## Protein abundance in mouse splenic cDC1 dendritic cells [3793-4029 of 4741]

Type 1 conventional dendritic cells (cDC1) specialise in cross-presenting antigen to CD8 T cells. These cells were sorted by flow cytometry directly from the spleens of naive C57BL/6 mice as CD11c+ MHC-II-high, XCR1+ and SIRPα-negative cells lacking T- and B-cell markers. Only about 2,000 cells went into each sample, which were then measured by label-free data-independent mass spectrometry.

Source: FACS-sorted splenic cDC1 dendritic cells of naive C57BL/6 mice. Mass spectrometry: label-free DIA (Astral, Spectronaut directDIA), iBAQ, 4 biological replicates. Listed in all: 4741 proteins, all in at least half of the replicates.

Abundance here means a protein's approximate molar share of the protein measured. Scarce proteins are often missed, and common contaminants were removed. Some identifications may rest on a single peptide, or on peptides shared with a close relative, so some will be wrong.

3793. Kpna2, Importin subunit alpha-1 [P52293] [5.5 ppm, found in 3 of 4]
3794. Tax1bp3, Tax1-binding protein 3 [Q9DBG9] [5.5 ppm, found in 2 of 4]
3795. Elovl5, Very long chain fatty acid elongase 5 [Q8BHI7] [5.4 ppm, found in 2 of 4]
3796. Xpo4, Exportin-4 [Q9ESJ0] [5.4 ppm]
3797. Tceanc2, Transcription elongation factor A N-terminal and central domain-containing protein 2 [Q8R2M0] [5.4 ppm]
3798. Med11, Mediator of RNA polymerase II transcription subunit 11 [Q9D8C6] [5.4 ppm, found in 3 of 4]
3799. Mtmr14, Phosphatidylinositol-3,5-bisphosphate 3-phosphatase MTMR14 [Q8VEL2] [5.4 ppm, found in 3 of 4]
3800. Tle5, TLE family member 5 [P63002] [5.4 ppm, found in 2 of 4]
3801. Setd1a, Histone-lysine N-methyltransferase SETD1A [E9PYH6] [5.4 ppm]
3802. Naa35, N-alpha-acetyltransferase 35, NatC auxiliary subunit [Q6PHQ8] [5.4 ppm]
3803. Dpp7, Dipeptidyl peptidase 2 [Q9ET22] [5.4 ppm, found in 3 of 4]
3804. Blnk, B-cell linker protein [Q9QUN3] [5.4 ppm, found in 2 of 4]
3805. Sowahc, Ankyrin repeat domain-containing protein SOWAHC [Q8C0J6] [5.4 ppm, found in 3 of 4]
3806. Slc7a6os, Probable RNA polymerase II nuclear localization protein SLC7A6OS [Q7TPE5] [5.4 ppm, found in 2 of 4]
3807. Ythdf2, YTH domain-containing family protein 2 [Q91YT7] [5.4 ppm, found in 2 of 4]
3808. Pdp1, [Pyruvate dehydrogenase [acetyl-transferring]]-phosphatase 1, mitochondrial [Q3UV70] [5.4 ppm, found in 2 of 4]
3809. Tada1, Transcriptional adapter 1 [Q99LM9] [5.4 ppm, found in 3 of 4]
3810. Renbp, N-acylglucosamine 2-epimerase [P82343] [5.3 ppm, found in 3 of 4]
3811. Ptpmt1, Phosphatidylglycerophosphatase and protein-tyrosine phosphatase 1 [Q66GT5] [5.3 ppm]
3812. Selenow, Selenoprotein W [P63300] [5.3 ppm, found in 2 of 4]
3813. Ap1s2, AP-1 complex subunit sigma-2 [Q9DB50] [5.3 ppm, found in 2 of 4]
3814. Pinx1, PIN2/TERF1-interacting telomerase inhibitor 1 [Q9CZX5] [5.3 ppm, found in 3 of 4]
3815. Arhgap26, Rho GTPase-activating protein 26 [Q6ZQ82] [5.3 ppm]
3816. Acad10, Acyl-CoA dehydrogenase family member 10 [Q8K370] [5.3 ppm, found in 3 of 4]
3817. Ppp2r1b, Serine/threonine-protein phosphatase 2A 65 kDa regulatory subunit A beta isoform [Q7TNP2] [5.3 ppm, found in 3 of 4]
3818. Slc35b1, Solute carrier family 35 member B1 [P97858] [5.3 ppm, found in 3 of 4]
3819. Tsr2, Pre-rRNA-processing protein TSR2 homolog [Q8C8T8] [5.3 ppm, found in 2 of 4]
3820. Nop53, Ribosome biogenesis protein NOP53 [Q8BK35] [5.3 ppm, found in 3 of 4]
3821. Micu2, Calcium uptake protein 2, mitochondrial [Q8CD10] [5.2 ppm, found in 3 of 4]
3822. Anapc1, Anaphase-promoting complex subunit 1 [P53995] [5.2 ppm]
3823. Hpgd, 15-hydroxyprostaglandin dehydrogenase [NAD(+)] [Q8VCC1] [5.2 ppm, found in 3 of 4]
3824. Coil, Coilin [Q5SU73] [5.2 ppm, found in 2 of 4]
3825. Hint3, Adenosine 5'-monophosphoramidase HINT3 [Q9CPS6] [5.2 ppm, found in 2 of 4]
3826. Ift22, Intraflagellar transport protein 22 homolog [Q9DAI2] [5.2 ppm, found in 2 of 4]
3827. Psd4, PH and SEC7 domain-containing protein 4 [Q8BLR5] [5.2 ppm]
3828. Grwd1, Glutamate-rich WD repeat-containing protein 1 [Q810D6] [5.2 ppm, found in 2 of 4]
3829. Jund, Transcription factor JunD [P15066] [5.2 ppm, found in 3 of 4]
3830. Men1, Menin [O88559] [5.2 ppm, found in 3 of 4]
3831. Ccdc90b, Coiled-coil domain-containing protein 90B, mitochondrial [Q8C3X2] [5.2 ppm, found in 2 of 4]
3832. Ehhadh, Peroxisomal bifunctional enzyme [Q9DBM2] [5.2 ppm]
3833. Znf592, Zinc finger protein 592 [Q8BHZ4] [5.2 ppm]
3834. Grik4, Glutamate receptor ionotropic, kainate 4 [Q8BMF5] [5.2 ppm, found in 3 of 4]
3835. Med28, Mediator of RNA polymerase II transcription subunit 28 [Q920D3] [5.2 ppm, found in 2 of 4]
3836. Gm12250, Interferon-gamma-inducible GTPase 10 [Q0GUM3] [5.2 ppm, found in 2 of 4]
3837. Dohh, Deoxyhypusine hydroxylase [Q99LN9] [5.2 ppm, found in 3 of 4]
3838. Gtf3c2, General transcription factor 3C polypeptide 2 [Q8BL74] [5.1 ppm, found in 3 of 4]
3839. Iigp1, Interferon-inducible GTPase 1 [Q9QZ85] [5.1 ppm]
3840. Ddx20, Probable ATP-dependent RNA helicase DDX20 [Q9JJY4] [5.1 ppm]
3841. Taf6l, TAF6-like RNA polymerase II p300/CBP-associated factor-associated factor 65 kDa subunit 6L [Q8R2K4] [5.1 ppm, found in 3 of 4]
3842. Cisd3, CDGSH iron-sulfur domain-containing protein 3, mitochondrial [B1AR13] [5.1 ppm, found in 2 of 4]
3843. Scrn3, Secernin-3 [Q3TMH2] [5.1 ppm]
3844. Mrpl19, Large ribosomal subunit protein bL19m [Q9D338] [5.1 ppm, found in 2 of 4]
3845. Spty2d1, Protein SPT2 homolog [Q68FG3] [5.1 ppm, found in 3 of 4]
3846. Satb1, DNA-binding protein SATB1 [Q60611] [5.1 ppm, found in 3 of 4]
3847. Galc, Galactocerebrosidase [P54818] [5.1 ppm, found in 3 of 4]
3848. Syne3, Nesprin-3 [Q4FZC9] [5 ppm, found in 3 of 4]
3849. Fyn, Tyrosine-protein kinase Fyn [P39688] [5 ppm, found in 2 of 4]
3850. Leo1, RNA polymerase-associated protein LEO1 [Q5XJE5] [5 ppm]
3851. Pnisr, Arginine/serine-rich protein PNISR [A2AJT4] [5 ppm, found in 3 of 4]
3852. Ilvbl, 2-hydroxyacyl-CoA lyase 2 [Q8BU33] [5 ppm, found in 2 of 4]
3853. Chd1l, Chromodomain-helicase-DNA-binding protein 1-like [Q9CXF7] [5 ppm]
3854. Wdr41, WD repeat-containing protein 41 [Q3UDP0] [5 ppm, found in 3 of 4]
3855. Rnf121, E3 ubiquitin ligase Rnf121 [Q8R1Z9] [5 ppm]
3856. Timm22, Mitochondrial import inner membrane translocase subunit Tim22 [Q9CQ85] [5 ppm, found in 2 of 4]
3857. Senp7, Sentrin-specific protease 7 [Q8BUH8] [5 ppm, found in 2 of 4]
3858. Emc4, ER membrane protein complex subunit 4 [Q9CZX9] [5 ppm, found in 2 of 4]
3859. Brat1, Integrator complex assembly factor BRAT1 [Q8C3R1] [5 ppm, found in 3 of 4]
3860. Rabgef1, Rab5 GDP/GTP exchange factor [Q9JM13] [5 ppm, found in 3 of 4]
3861. Tut7, Terminal uridylyltransferase 7 [Q5BLK4] [5 ppm, found in 3 of 4]
3862. Fbxl4, F-box/LRR-repeat protein 4 [Q8BH70] [4.9 ppm, found in 2 of 4]
3863. Avl9, Late secretory pathway protein AVL9 homolog [Q80U56] [4.9 ppm]
3864. Ndc1, Nucleoporin NDC1 [Q8VCB1] [4.9 ppm]
3865. Niban2, Protein Niban 2 [Q8R1F1] [4.9 ppm, found in 3 of 4]
3866. Usp3, Ubiquitin carboxyl-terminal hydrolase 3 [Q91W36] [4.9 ppm, found in 3 of 4]
3867. Mindy3, Ubiquitin carboxyl-terminal hydrolase MINDY-3 [Q9CV28] [4.9 ppm, found in 3 of 4]
3868. Rasa1, E9RAS p21 protein activator 1 [E9PYG6] [4.9 ppm]
3869. Serpine2, Glia-derived nexin [Q07235] [4.9 ppm, found in 2 of 4]
3870. Zfx, Zinc finger X-chromosomal protein [P17012] [4.9 ppm, found in 3 of 4]
3871. Lrrk1, Leucine-rich repeat serine/threonine-protein kinase 1 [Q3UHC2] [4.9 ppm]
3872. Mrpl52, Large ribosomal subunit protein mL52 [Q9D0Y8] [4.9 ppm, found in 3 of 4]
3873. Cpa4, Carboxypeptidase A4 [Q6P8K8] [4.9 ppm, found in 2 of 4]
3874. Bmp2k, BMP-2-inducible protein kinase [Q91Z96] [4.9 ppm]
3875. Armc6, Armadillo repeat-containing protein 6 [Q8BNU0] [4.8 ppm, found in 3 of 4]
3876. Tomm20, Mitochondrial import receptor subunit TOM20 homolog [Q9DCC8] [4.8 ppm, found in 2 of 4]
3877. Prkd3, Serine/threonine-protein kinase D3 [Q8K1Y2] [4.8 ppm]
3878. C9orf72, Guanine nucleotide exchange factor C9orf72 homolog [Q6DFW0] [4.8 ppm]
3879. Eif2ak4, eIF-2-alpha kinase GCN2 [Q9QZ05] [4.8 ppm]
3880. Ncapg2, Condensin-2 complex subunit G2 [Q6DFV1] [4.8 ppm, found in 3 of 4]
3881. Tor2a, Torsin-2A [Q8R1J9] [4.8 ppm, found in 3 of 4]
3882. Nrbf2, Nuclear receptor-binding factor 2 [Q8VCQ3] [4.8 ppm, found in 2 of 4]
3883. Adissp, Adipose-secreted signaling protein [Q9D1K7] [4.8 ppm, found in 2 of 4]
3884. Fam177a1, Protein FAM177A1 [Q8BR63] [4.8 ppm, found in 2 of 4]
3885. Daglb, Diacylglycerol lipase-beta [Q91WC9] [4.8 ppm, found in 3 of 4]
3886. Dna2, DNA replication ATP-dependent helicase/nuclease DNA2 [Q6ZQJ5] [4.8 ppm]
3887. Arf2, ADP-ribosylation factor 2 [Q8BSL7] [4.8 ppm, found in 2 of 4]
3888. Bckdhb, 2-oxoisovalerate dehydrogenase subunit beta, mitochondrial [Q6P3A8] [4.8 ppm, found in 2 of 4]
3889. Znfx1, NFX1-type zinc finger-containing protein 1 [Q8R151] [4.8 ppm, found in 3 of 4]
3890. Emc6, ER membrane protein complex subunit 6 [Q9CQW0] [4.8 ppm, found in 2 of 4]
3891. Ptpn9, Tyrosine-protein phosphatase non-receptor type 9 [O35239] [4.7 ppm]
3892. Rfxap, Regulatory factor X-associated protein [Q8VCG9] [4.7 ppm]
3893. Phkb, Phosphorylase b kinase regulatory subunit beta [Q7TSH2] [4.7 ppm]
3894. Lrp1, Prolow-density lipoprotein receptor-related protein 1 [Q91ZX7] [4.7 ppm]
3895. Trim59, Tripartite motif-containing protein 59 [Q922Y2] [4.7 ppm, found in 2 of 4]
3896. Adam19, Disintegrin and metalloproteinase domain-containing protein 19 [O35674] [4.7 ppm]
3897. Ddx24, ATP-dependent RNA helicase DDX24 [Q9ESV0] [4.7 ppm]
3898. Itga6, Integrin alpha-6 [Q61739] [4.7 ppm, found in 3 of 4]
3899. Nup188, Nucleoporin NUP188 [Q6ZQH8] [4.7 ppm]
3900. Igf2r, Cation-independent mannose-6-phosphate receptor [Q07113] [4.7 ppm]
3901. Dcaf5, DDB1- and CUL4-associated factor 5 [Q80T85] [4.7 ppm]
3902. Arih2, E3 ubiquitin-protein ligase ARIH2 [Q9Z1K6] [4.7 ppm]
3903. Ssna1, Microtubule nucleation factor SSNA1 [Q9JJ94] [4.7 ppm, found in 2 of 4]
3904. Tm6sf1, Transmembrane 6 superfamily member 1 [P58749] [4.7 ppm, found in 3 of 4]
3905. Synrg, Synergin gamma [Q5SV85] [4.7 ppm]
3906. Serpinb2, Plasminogen activator inhibitor 2, macrophage [P12388] [4.7 ppm, found in 3 of 4]
3907. Gpatch8, G patch domain-containing protein 8 [A2A6A1] [4.7 ppm]
3908. Mphosph8, M-phase phosphoprotein 8 [Q3TYA6] [4.7 ppm]
3909. Znf787, Zinc finger protein 787 [Q8BIF9] [4.7 ppm, found in 3 of 4]
3910. Stx11, Syntaxin-11 [Q9D3G5] [4.7 ppm, found in 3 of 4]
3911. Afdn, Afadin [Q9QZQ1] [4.7 ppm]
3912. Tut4, Terminal uridylyltransferase 4 [B2RX14] [4.6 ppm]
3913. Glipr1, Glioma pathogenesis-related protein 1 [Q9CWG1] [4.6 ppm, found in 3 of 4]
3914. Rsrc2, Arginine/serine-rich coiled-coil protein 2 [A2RTL5] [4.6 ppm, found in 2 of 4]
3915. Mrps11, Small ribosomal subunit protein uS11m [Q9DCA2] [4.6 ppm, found in 3 of 4]
3916. Tkfc, Triokinase/FMN cyclase [Q8VC30] [4.6 ppm]
3917. Hmgxb4, Q80HMG box domain containing 4 [Q80Y32] [4.6 ppm, found in 2 of 4]
3918. Unc45a, Protein unc-45 homolog A [Q99KD5] [4.6 ppm, found in 3 of 4]
3919. Csf1r, Macrophage colony-stimulating factor 1 receptor [P09581] [4.6 ppm, found in 3 of 4]
3920. Mon2, Protein MON2 homolog [Q80TL7] [4.6 ppm]
3921. Zfpl1, Zinc finger protein-like 1 [Q9DB43] [4.6 ppm, found in 2 of 4]
3922. Ints15, Integrator complex subunit 15 [Q8BGA7] [4.6 ppm]
3923. Rptor, Regulatory-associated protein of mTOR [Q8K4Q0] [4.6 ppm]
3924. Rgs19, Regulator of G-protein signaling 19 [Q9CX84] [4.6 ppm, found in 3 of 4]
3925. Sptb, Spectrin beta chain, erythrocytic [P15508] [4.6 ppm]
3926. Plxnb2, Plexin-B2 [B2RXS4] [4.5 ppm, found in 3 of 4]
3927. Specc1, Cytospin-B [Q5SXY1] [4.5 ppm]
3928. Tinf2, TERF1-interacting nuclear factor 2 [Q9QXG9] [4.5 ppm, found in 3 of 4]
3929. Arid2, AT-rich interactive domain-containing protein 2 [E9Q7E2] [4.5 ppm]
3930. Tbrg4, FAST kinase domain-containing protein 4 [Q91YM4] [4.5 ppm, found in 3 of 4]
3931. Ints11, Integrator complex subunit 11 [Q9CWS4] [4.5 ppm, found in 3 of 4]
3932. Stn1, CST complex subunit STN1 [Q8K2X3] [4.5 ppm, found in 3 of 4]
3933. Nck2, Cytoplasmic protein NCK2 [O55033] [4.5 ppm, found in 2 of 4]
3934. Lman2l, VIP36-like protein [P59481] [4.4 ppm, found in 2 of 4]
3935. Gins4, DNA replication complex GINS protein SLD5 [Q99LZ3] [4.4 ppm, found in 2 of 4]
3936. Hps3, BLOC-2 complex member HPS3 [Q91VB4] [4.4 ppm, found in 3 of 4]
3937. Arl14ep, ARL14 effector protein [Q8BIX3] [4.4 ppm, found in 2 of 4]
3938. Rftn1, Raftlin [Q6A0D4] [4.4 ppm, found in 2 of 4]
3939. Tm9sf1, Transmembrane 9 superfamily member 1 [Q9DBU0] [4.4 ppm]
3940. Mrpl54, Large ribosomal subunit protein mL54 [Q9CPW3] [4.4 ppm, found in 2 of 4]
3941. Stat5a, Signal transducer and activator of transcription 5A [P42230] [4.4 ppm]
3942. Vipas39, Spermatogenesis-defective protein 39 homolog [Q8BGQ1] [4.4 ppm, found in 2 of 4]
3943. Cnot9, CCR4-NOT transcription complex subunit 9 [Q9JKY0] [4.4 ppm, found in 2 of 4]
3944. Slc66a3, Solute carrier family 66 member 3 [Q8C6U2] [4.4 ppm, found in 3 of 4]
3945. B3galt6, Beta-1,3-galactosyltransferase 6 [Q91Z92] [4.4 ppm, found in 3 of 4]
3946. Pc, Pyruvate carboxylase, mitochondrial [Q05920] [4.4 ppm, found in 3 of 4]
3947. Vwf, von Willebrand factor [Q8CIZ8] [4.4 ppm]
3948. Git1, ARF GTPase-activating protein GIT1 [Q68FF6] [4.4 ppm, found in 2 of 4]
3949. IGHG4, A0A4E9IgG4 [A0A4E9FU10] [4.3 ppm, found in 2 of 4]
3950. Apoe, Apolipoprotein E [P08226] [4.3 ppm, found in 2 of 4]
3951. Rrp8, Ribosomal RNA-processing protein 8 [Q9DB85] [4.3 ppm, found in 3 of 4]
3952. Slc25a17, Peroxisomal membrane protein PMP34 [O70579] [4.3 ppm, found in 3 of 4]
3953. Patl1, Protein PAT1 homolog 1 [Q3TC46] [4.3 ppm, found in 3 of 4]
3954. Fndc3a, Fibronectin type-III domain-containing protein 3A [Q8BX90] [4.3 ppm, found in 3 of 4]
3955. Wdr6, tRNA (34-2'-O)-methyltransferase regulator WDR6 [Q99ME2] [4.3 ppm]
3956. Ecm1, Extracellular matrix protein 1 [Q61508] [4.3 ppm, found in 3 of 4]
3957. Nagpa, N-acetylglucosamine-1-phosphodiester alpha-N-acetylglucosaminidase [Q8BJ48] [4.3 ppm, found in 3 of 4]
3958. Crat, Carnitine O-acetyltransferase [P47934] [4.3 ppm, found in 2 of 4]
3959. Mycbp2, E3 ubiquitin-protein ligase MYCBP2 [Q7TPH6] [4.3 ppm]
3960. Relb, Transcription factor RelB [Q04863] [4.3 ppm, found in 2 of 4]
3961. RO60, RNA-binding protein Ro60 [O08848] [4.3 ppm, found in 3 of 4]
3962. Ttc33, Tetratricopeptide repeat protein 33 [Q9D6K7] [4.3 ppm, found in 3 of 4]
3963. Alox5, Polyunsaturated fatty acid 5-lipoxygenase [P48999] [4.3 ppm, found in 3 of 4]
3964. Rps6kb1, Ribosomal protein S6 kinase beta-1 [Q8BSK8] [4.3 ppm, found in 3 of 4]
3965. Taf11, Transcription initiation factor TFIID subunit 11 [Q99JX1] [4.3 ppm, found in 3 of 4]
3966. Traf1, TNF receptor-associated factor 1 [P39428] [4.2 ppm, found in 3 of 4]
3967. Arl11, ADP-ribosylation factor-like protein 11 [Q6P3A9] [4.2 ppm, found in 2 of 4]
3968. Lrrc1, Leucine-rich repeat-containing protein 1 [Q80VQ1] [4.2 ppm, found in 3 of 4]
3969. Jade2, E3 ubiquitin-protein ligase Jade-2 [Q6ZQF7] [4.2 ppm]
3970. Med14, Mediator of RNA polymerase II transcription subunit 14 [A2ABV5] [4.2 ppm]
3971. Q80X32, UPF0461 protein C5orf24 homolog [4.2 ppm, found in 2 of 4]
3972. Chd2, Chromodomain-helicase-DNA-binding protein 2 [E9PZM4] [4.2 ppm]
3973. Dyrk1a, Dual specificity tyrosine-phosphorylation-regulated kinase 1A [Q61214] [4.2 ppm, found in 3 of 4]
3974. Ntaq1, Protein N-terminal glutamine amidohydrolase [Q80WB5] [4.2 ppm, found in 2 of 4]
3975. Q8VE95, UPF0598 protein C8orf82 homolog [4.2 ppm, found in 3 of 4]
3976. Ndrg1, Protein NDRG1 [Q62433] [4.2 ppm, found in 3 of 4]
3977. Pla2g4a, Cytosolic phospholipase A2 [P47713] [4.2 ppm, found in 2 of 4]
3978. Taco1, Translational activator of cytochrome c oxidase 1 [Q8K0Z7] [4.2 ppm, found in 2 of 4]
3979. Brms1, Breast cancer metastasis-suppressor 1 homolog [Q99N20] [4.2 ppm, found in 3 of 4]
3980. Ndufaf5, Arginine-hydroxylase NDUFAF5, mitochondrial [A2APY7] [4.1 ppm, found in 3 of 4]
3981. Mtmr3, Phosphatidylinositol-3,5-bisphosphate 3-phosphatase MTMR3 [Q8K296] [4.1 ppm]
3982. Clp1, Polyribonucleotide 5'-hydroxyl-kinase Clp1 [Q99LI9] [4.1 ppm, found in 2 of 4]
3983. Ggps1, Geranylgeranyl pyrophosphate synthase [Q9WTN0] [4.1 ppm, found in 2 of 4]
3984. Brd8, Bromodomain-containing protein 8 [Q8R3B7] [4.1 ppm]
3985. Plcb3, 1-phosphatidylinositol 4,5-bisphosphate phosphodiesterase beta-3 [P51432] [4.1 ppm]
3986. Ccdc137, Coiled-coil domain-containing protein 137 [Q8R0K4] [4.1 ppm, found in 2 of 4]
3987. Elp2, Elongator complex protein 2 [Q91WG4] [4.1 ppm, found in 3 of 4]
3988. Nsd3, Histone-lysine N-methyltransferase NSD3 [Q6P2L6] [4.1 ppm]
3989. Otud4, OTU domain-containing protein 4 [B2RRE7] [4.1 ppm]
3990. Rbm12b2, RNA-binding protein 12B-B [Q66JV4] [4.1 ppm, found in 3 of 4]
3991. Tbl1x, F-box-like/WD repeat-containing protein TBL1X [Q9QXE7] [4.1 ppm, found in 3 of 4]
3992. Mrps17, Small ribosomal subunit protein uS17m [Q9CQE3] [4.1 ppm, found in 2 of 4]
3993. Rdh12, Retinol dehydrogenase 12 [Q8BYK4] [4.1 ppm, found in 2 of 4]
3994. Ctbs, Di-N-acetylchitobiase [Q8R242] [4.1 ppm, found in 3 of 4]
3995. Ezh2, Histone-lysine N-methyltransferase EZH2 [Q61188] [4.1 ppm, found in 3 of 4]
3996. Cpm, Carboxypeptidase M [Q80V42] [4.1 ppm, found in 2 of 4]
3997. Lck, Proto-oncogene tyrosine-protein kinase LCK [P06240] [4.1 ppm, found in 3 of 4]
3998. Recql, ATP-dependent DNA helicase Q1 [Q9Z129] [4.1 ppm]
3999. Ube3c, Ubiquitin-protein ligase E3C [Q80U95] [4 ppm]
4000. Raph1, F2Z3Ras association (RalGDS/AF-6) and pleckstrin homology domains 1 [F2Z3U3] [4 ppm]
4001. Cd5, T-cell surface glycoprotein CD5 [P13379] [4 ppm, found in 3 of 4]
4002. Rrp36, Ribosomal RNA processing protein 36 homolog [Q3UFY0] [4 ppm, found in 2 of 4]
4003. Znf800, Zinc finger protein 800 [Q0VEE6] [4 ppm, found in 2 of 4]
4004. Kctd10, BTB/POZ domain-containing adapter for CUL3-mediated RhoA degradation protein 3 [Q922M3] [4 ppm, found in 2 of 4]
4005. Fcgr4, Low affinity immunoglobulin gamma Fc region receptor III-A [A0A0B4J1G0] [4 ppm, found in 3 of 4]
4006. Ercc4, DNA repair endonuclease XPF [Q9QZD4] [4 ppm, found in 3 of 4]
4007. Gbe1, 1,4-alpha-glucan-branching enzyme [Q9D6Y9] [4 ppm, found in 2 of 4]
4008. Brpf1, Peregrin [B2RRD7] [4 ppm]
4009. Pex11b, Peroxisomal membrane protein 11B [Q9Z210] [4 ppm, found in 2 of 4]
4010. Slc25a19, Mitochondrial thiamine pyrophosphate carrier [Q9DAM5] [4 ppm, found in 3 of 4]
4011. Rnf126, E3 ubiquitin-protein ligase RNF126 [Q91YL2] [4 ppm, found in 2 of 4]
4012. Mrpl44, Large ribosomal subunit protein mL44 [Q9CY73] [4 ppm, found in 2 of 4]
4013. Coq7, NADPH-dependent 3-demethoxyubiquinone 3-hydroxylase, mitochondrial [P97478] [4 ppm, found in 2 of 4]
4014. Actr5, Actin-related protein 5 [Q80US4] [4 ppm, found in 3 of 4]
4015. Lias, Lipoyl synthase, mitochondrial [Q99M04] [4 ppm, found in 2 of 4]
4016. Zfp91, E3 ubiquitin-protein ligase ZFP91 [Q62511] [4 ppm, found in 3 of 4]
4017. Ercc3, General transcription and DNA repair factor IIH helicase/translocase subunit XPB [P49135] [3.9 ppm, found in 3 of 4]
4018. Swi5, DNA repair protein SWI5 homolog [Q8K3D3] [3.9 ppm, found in 2 of 4]
4019. Phaf1, Phagosome assembly factor 1 [Q922R1] [3.9 ppm, found in 3 of 4]
4020. Cenpc, Centromere protein C [P49452] [3.9 ppm, found in 2 of 4]
4021. Gpaa1, GPI-anchor transamidase component GPAA1 [Q9WTK3] [3.9 ppm]
4022. Tfb1m, Dimethyladenosine transferase 1, mitochondrial [Q8JZM0] [3.9 ppm, found in 3 of 4]
4023. Alg10b, Dol-P-Glc:Glc(2)Man(9)GlcNAc(2)-PP-Dol alpha-1,2-glucosyltransferase [Q3UGP8] [3.9 ppm]
4024. Nabp1, SOSS complex subunit B2 [Q8BGW5] [3.9 ppm, found in 3 of 4]
4025. Tex264, Testis-expressed protein 264 homolog [E9Q137] [3.9 ppm, found in 3 of 4]
4026. Tgs1, Trimethylguanosine synthase [Q923W1] [3.9 ppm, found in 3 of 4]
4027. Fsaf1, 40S small subunit processome assembly factor 1 [Q8CIL4] [3.9 ppm, found in 3 of 4]
4028. Rhof, Rho-related GTP-binding protein RhoF [Q8BYP3] [3.9 ppm, found in 2 of 4]
4029. Mtif2, Translation initiation factor IF-2, mitochondrial [Q91YJ5] [3.9 ppm, found in 3 of 4]